== BBS9 – Uncharacterized protein in Gallus gallus ==

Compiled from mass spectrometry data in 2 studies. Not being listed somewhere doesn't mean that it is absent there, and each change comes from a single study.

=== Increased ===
day 6 vs day 1 of chondrogenic culture — chondrogenic micromass cultures from chicken embryonic limb bud chondroprogenitor cells — 1.7-fold (n=3)

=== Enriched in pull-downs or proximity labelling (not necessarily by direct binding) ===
anti-GFP pull-down of PCM1-GFP vs IgG control pull-down — pull-downs of centriolar satellites from sucrose gradient fractions of chicken DT40 cells expressing PCM1-GFP — quantified only in anti-GFP PCM1 (n=5)
anti-GFP pull-down of PCM1-GFP vs IgG control pull-down, in CEP152 knockout cells — pull-downs of centriolar satellites from sucrose gradient fractions of chicken CEP152 knockout DT40 cells expressing PCM1-GFP — quantified only in anti-GFP PCM1 (n=3)